**PC 44:5**

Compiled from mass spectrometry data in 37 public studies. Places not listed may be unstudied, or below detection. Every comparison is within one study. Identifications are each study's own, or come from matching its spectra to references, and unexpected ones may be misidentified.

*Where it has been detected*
blood plasma (Homo sapiens): 5 studies
blood plasma (Mus musculus): 5 studies
brain (Mus musculus): 3 studies
kidney (Mus musculus): 3 studies
sciatic nerve (Mus musculus): 3 studies
liver (Mus musculus): 3 studies
blood plasma (Rattus norvegicus): 2 studies
skeletal muscle (Danio rerio): 1 study
blood serum (Homo sapiens): 1 study
Huh7 cells (Homo sapiens): 1 study
GSC 8-11 cells (Homo sapiens): 1 study
BT-549 cells (Homo sapiens): 1 study
prostate (Homo sapiens): 1 study
22Rv1 cells (Homo sapiens): 1 study
superior frontal grey matter (Homo sapiens): 1 study
superior frontal white matter (Homo sapiens): 1 study
superior parietal grey matter (Homo sapiens): 1 study
superior parietal white matter (Homo sapiens): 1 study
MIA PaCa-2 cells (Homo sapiens): 1 study
foreskin fibroblasts (Homo sapiens with human cytomegalovirus): 1 study
foreskin fibroblasts (Homo sapiens): 1 study
foreskin fibroblasts (Homo sapiens with Human betaherpesvirus 5): 1 study
umbilical vein endothelial cells (Homo sapiens): 1 study
ARPE-19 cells (Homo sapiens): 1 study
MRC-5 cells (Homo sapiens): 1 study
MRC-9 cells (Homo sapiens): 1 study
HT-1080 cells (Homo sapiens): 1 study
foreskin fibroblasts (Human betaherpesvirus 5): 1 study
umbilical vein endothelial cells (Human betaherpesvirus 5): 1 study
ARPE-19 cells (Human betaherpesvirus 5): 1 study
MRC-5 cells (Human betaherpesvirus 5): 1 study
MRC-9 cells (Human betaherpesvirus 5): 1 study
small intestine (Mus musculus): 1 study
testis (Mus musculus): 1 study
retina (Mus musculus): 1 study
dorsal root ganglion (Mus musculus): 1 study
lung airways (Mus musculus): 1 study
blood serum (Mus musculus): 1 study
spinal cord (Mus musculus): 1 study
heart ventricle (Mus musculus): 1 study
mPDAC1 cells (Mus musculus): 1 study
pancreatic cancer cells (Mus musculus): 1 study
supraspinatus muscle (Rattus norvegicus): 1 study
distal colon (Rattus norvegicus): 1 study
colon (Rattus norvegicus): 1 study
intestinal neoplasm (Rattus norvegicus): 1 study
blood serum (Rattus norvegicus): 1 study
hippocampus (Rattus norvegicus): 1 study
heart (Rattus norvegicus): 1 study
kidney (Rattus norvegicus): 1 study
lung (Rattus norvegicus): 1 study
liver (Rattus norvegicus): 1 study
cultured cells (Trypanosoma brucei brucei): 1 study

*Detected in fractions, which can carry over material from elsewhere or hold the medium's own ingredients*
skeletal muscle, mitochondria (Mus musculus): 1 study

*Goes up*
30 days after rotator cuff tear vs before tear, in left supraspinatus muscle of rats: 2x (n=5)

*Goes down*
high-fat diet vs control diet, at 16 weeks, in blood plasma of male C57BL/6 mice: 1.5x (n=10)
alkylglycerol diet vs standard chow, in dilated cardiomyopathy, in blood plasma of 26-week-old female mice: 2.5x (n=7)
alkylglycerol diet vs standard chow, in non-transgenic mice, in blood plasma of 26-week-old female mice: 3.4x (n=11)
alkylglycerol diet vs standard chow, in dilated cardiomyopathy, in blood plasma of 26-week-old male mice: 2.9x (n=8)
streptozotocin-induced diabetes (16 weeks) vs non-diabetic vehicle, in blood plasma of adult male FVB/NJ mice: 2.6x (n=6)
fasted vs fed in TgL mice after tamoxifen, in serum of adult mice: 2.3x (n=4)
Fads2 knockout vs wild type, in brain of 8-10 week old male C57BL/6J mice: 2.4x (n=3)
alkylglycerol diet vs standard chow, in dilated cardiomyopathy, in ventricles of 26-week-old female mice: 1.5x (n=7)
alkylglycerol diet vs standard chow, in dilated cardiomyopathy, in ventricles of 26-week-old male mice: 1.7x (n=8)
Fads2 knockout vs wild type, in kidney of 8-10 week old male C57BL/6J mice: 4.8x (n=3)
alpha-eleostearic acid (50 uM, 24 h) vs vehicle, in TIFM, in mouse pancreatic ductal adenocarcinoma mPDAC1 cells cultured in tumor interstitial fluid medium (TIFM): 3.2x (n=3)
alpha-eleostearic acid (50 uM, 24 h) vs vehicle, in TIFM plus arginine, in mouse pancreatic ductal adenocarcinoma mPDAC1 cells cultured in TIFM supplemented with arginine (1.149 mM): 2.7x (n=3)
tung oil-BSA vs fatty acid-free BSA, cells in TIFM, in mouse mPDAC1 pancreatic cancer cells cultured in TIFM (tumor interstitial fluid medium): 1.8x (n=3)
lipid-depleted vs lipid-replete serum, in RPMI, in KrasG12D; Trp53-null mouse pancreatic ductal adenocarcinoma cells (mPDAC1) cultured in RPMI-1640: 2.4x (n=3)
arginine supplementation (1.149 mM) vs none, in TIFM with lipid-replete serum, in KrasG12D; Trp53-null mouse pancreatic ductal adenocarcinoma cells (mPDAC1) cultured in TIFM supplemented with 1.149 mM arginine vs KrasG12D; Trp53-null mouse pancreatic ductal adenocarcinoma cells (mPDAC1) cultured in TIFM: 1.6x (n=3)
Fads2 knockout vs wild type, in small intestine of 8-10 week old male C57BL/6J mice: 8x (n=3)
Cre-positive (Myrf loss) vs Cre-negative, 12 weeks after tamoxifen, in spinal cord of Plp1-iCKO-Myrf mice: 1.8x (n=5)
Fads2 knockout vs wild type, in testis of 8-10 week old male C57BL/6J mice: 11x (n=3)